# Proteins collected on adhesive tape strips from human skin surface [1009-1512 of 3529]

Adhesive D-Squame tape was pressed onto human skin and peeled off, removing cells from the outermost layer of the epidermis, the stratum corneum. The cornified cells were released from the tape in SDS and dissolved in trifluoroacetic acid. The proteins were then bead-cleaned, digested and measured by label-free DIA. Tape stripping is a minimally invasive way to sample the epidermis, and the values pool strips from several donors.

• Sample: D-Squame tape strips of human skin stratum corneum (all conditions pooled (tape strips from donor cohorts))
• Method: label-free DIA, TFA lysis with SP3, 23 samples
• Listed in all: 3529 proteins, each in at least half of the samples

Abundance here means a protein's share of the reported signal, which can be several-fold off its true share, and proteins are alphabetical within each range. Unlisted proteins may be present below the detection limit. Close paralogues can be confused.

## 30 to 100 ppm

• ABCF1
• ACP5
• AKR1A1
• ANXA9
• AP1S1
• ATP5IF1
• ATP6AP1
• ATP6AP2
• ATP6V1C2
• BAX
• BLVRA
• CACYBP
• CCDC9
• CD207
• CDC5L
• CFB
• CISD1
• CPNE1
• CTSL
• DDAH2
• DDRGK1
• DDX6
• DERA
• DHX15
• DNAJA1
• DNAJA2
• DNAJB11
• DPP7
• DSG3
• DYNLRB1
• EEF1E1
• EIF1
• EIF3B
• EIF3E
• EIF3I
• EIF3M
• EIF5
• EMC7
• ETF1
• FAM3C
• FCHSD1
• GDA
• GNAS
• GNPDA2
• GPLD1
• HDGF
• HECTD1
• HLA-A
• HLA-B
• HLA-DRB1
• HMGCS1
• HNRNPH3
• HP1BP3
• HYOU1
• IDH2
• IL36A
• KRAS
• KRT24
• KRTDAP
• LAMTOR3
• LHPP
• LSM2
• LSM7
• LXN
• MACF1
• MAN2B1
• MAPK3
• MAPRE2
• MAT2A
• METAP2
• MTHFD1
• MYG1
• MYO1E
• NAP1L1
• NAPRT
• NDRG1
• NDUFA13
• NDUFA8
• NSDHL
• NUDC
• PAXX
• PEA15
• PGRMC1
• PLB1
• PLBD2
• PPP1R13L
• PPT1
• PRDX4
• PRRC1
• PSMB9
• PSMD10
• PTPA
• RAB24
• RAB3D
• RAB5C
• RASAL1
• RBBP9
• RBM8A
• RBMX
• RCC2
• RO60
• RPA2
• RPA3
• RPL37A
• RUVBL1
• RUVBL2
• SBDS
• SDCBP2
• SEPTIN2
• SF3B6
• SLK
• SNX12
• SNX2
• SRP68
• SRPK1
• STX8
• SUMF2
• TMED4
• TMEM205
• TNKS1BP1
• TOM1
• TTLL12
• TXNDC12
• UBE2K
• UBL5
• UQCRC2
• UQCRQ
• USP14
• VAPB
• VARS1
• VBP1
• VDAC3
• YKT6

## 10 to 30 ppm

• ABCA12
• ABCD3
• ABCE1
• ABCF2
• ACAA1
• ACBD5
• ACO2
• ACOT7
• ACOX3
• ACTL6A
• ADPRS
• AHNAK2
• AHSA1
• AIMP2
• AK3
• AKR7A2
• ALDH16A1
• ALDH4A1
• ANP32A
• AP1M2
• AP3B1
• AP3D1
• APPL2
• ARFIP1
• ARHGAP29
• ARPC1B
• ARSF
• ASL
• ATP1B1
• ATP2A2
• ATP6V0A1
• BAG6
• BAIAP2
• BBOX1
• BDH2
• BICD2
• BNIP3L
• BPIFC
• BRCC3
• BUB3
• C1QB
• C1QC
• CAMK1D
• CAPRIN1
• CAST
• CBR3
• CBX3
• CCAR2
• CCDC47
• CDC34
• CEACAM19
• CES4A
• CFD
• CFHR2
• CHMP2B
• CHMP4A
• CLEC3B
• CNP
• COASY
• COPA
• COPB1
• COPE
• COPG1
• COPS7B
• CORO1A
• COTL1
• COX5A
• COX5B
• CP
• CPE
• CPNE3
• CPSF7
• CRIP1
• CSNK1D
• CSNK2A1
• CSNK2A2
• CTNNB1
• CTTNBP2NL
• CUL3
• CYFIP1
• DAZAP1
• DBNL
• DCTN6
• DCTPP1
• DDB1
• DDT
• DDX17
• DDX39A
• DHCR24
• DHRS11
• DHRS9
• DHX9
• DIABLO
• DKC1
• DLD
• DNPEP
• DPP3
• DPYSL2
• DRAP1
• DYNC1I2
• DYNC1LI1
• ECH1
• ECHS1
• EDF1
• EEFSEC
• EFHD2
• EIF2A
• EIF2B4
• EIF2S2
• EIF5B
• ELOB
• EMC10
• EMC2
• EPHX1
• EPN3
• ERH
• ERO1A
• ESYT1
• ETHE1
• FAF2
• FAHD1
• FAM174A
• FAM98B
• FARSB
• FH
• FIS1
• FKBP2
• FKBP3
• FNTA
• FUBP1
• GAA
• GAN
• GART
• GBP2
• GCA
• GET3
• GIPC1
• GLA
• GLRX
• GLUD1
• GNB2
• GNB4
• GNPNAT1
• GNS
• GOLGA3
• GRB2
• GSPT1
• GSTA4
• GSTM3
• GUK1
• GYG1
• GYS1
• H6PD
• HADH
• HDHD2
• HDLBP
• HEXA
• HK2
• HLA-DPA1
• HLA-DPB1
• HMGN2
• HMOX2
• HNRNPA0
• HNRNPAB
• HNRNPH1
• HNRNPR
• HNRNPUL1
• HSD17B10
• HSD17B12
• HSDL2
• HSPB8
• IARS1
• IDH3A
• IFI16
• IMPA1
• ISOC1
• JCHAIN
• JMJD7
• KCTD4
• KHSRP
• KIF13B
• KIF1B
• KLC3
• KPNA3
• KPNB1
• KPRP
• KRT18
• KYAT3
• LANCL1
• LARS1
• LRRC20
• MAB21L4
• MAPK1
• MCTS1
• METAP1
• MNDA
• MTDH
• MX1
• MYCBP
• MYO18A
• MYO1C
• NAA50
• NCKAP1
• NCSTN
• NDUFA5
• NDUFA6
• NDUFA9
• NDUFB11
• NDUFB3
• NDUFB4
• NDUFB6
• NDUFB9
• NDUFC2
• NDUFS8
• NDUFV1
• NDUFV2
• NECTIN4
• NHP2
• NIBAN2
• NIPSNAP3A
• NIT1
• NLRP10
• NMES1
• NOP56
• NOP58
• NQO2
• PACSIN2
• PAWR
• PBDC1
• PCYT1A
• PDLIM2
• PDXK
• PEPD
• PFKFB2
• PFKL
• PFKP
• PGAM5
• PGM1
• PGP
• PHLDB3
• PHPT1
• PI4K2A
• PICALM
• PLCD1
• PLCXD1
• PLGRKT
• PMM2
• PPA2
• PPCS
• PPIC
• PPIH
• PPP1CA
• PPP1R7
• PPP2R5D
• PPT2
• PRDX3
• PRKAA1
• PRKAR2A
• PRKDC
• PRMT1
• PRPF19
• PRPS2
• PRPSAP2
• PSMB10
• PSMF1
• PSPC1
• PTK6
• PTRH2
• PUF60
• PYGB
• PYGM
• RAB22A
• RAB27B
• RAD23A
• RAE1
• RALA
• RANBP1
• RBBP7
• RCN1
• RHOG
• RPL22L1
• RPN2
• RPS6KA3
• RRBP1
• RSU1
• RUFY1
• S100A13
• SAA4
• SAP18
• SAR1B
• SCFD1
• SCGB1D2
• SEC23B
• SEC24C
• SEC31A
• SELENBP1
• SEPTIN9
• SERPINF1
• SERPING1
• SERPINH1
• SF3A1
• SHPK
• SIAE
• SLC25A6
• SMPD1
• SMPDL3A
• SNAP29
• SNX1
• SNX5
• SPTAN1
• SRM
• SRP54
• SRP72
• SRSF6
• SSB
• SSR3
• STARD10
• STAT1
• STIM1
• STK24
• STRN3
• STX7
• TACC2
• TACSTD2
• TAF15
• TARDBP
• TARS1
• TBCA
• THYN1
• TIAL1
• TIMP2
• TM7SF2
• TMA7
• TMED3
• TMED5
• TMEM30A
• TMEM33
• TNNT3
• TOP1
• TRA2B
• TRAPPC3
• TRIM25
• TRMT6
• TSNAX
• TSPO
• TST
• TUFM
• TWF2
• TXNL4A
• U2AF2
• UBA2
• UBA6
• UGDH
• UROD
• USO1
• VAMP8
• VASP
• VPS28
• VPS36
• VSNL1
• VTA1
• VTI1B
• VWA5A
• WASF2
• WASH3P/WASH2P
• WASHC4
• WBP2
• WDR11
• WFDC12
• ZC3H11A
• ZNF185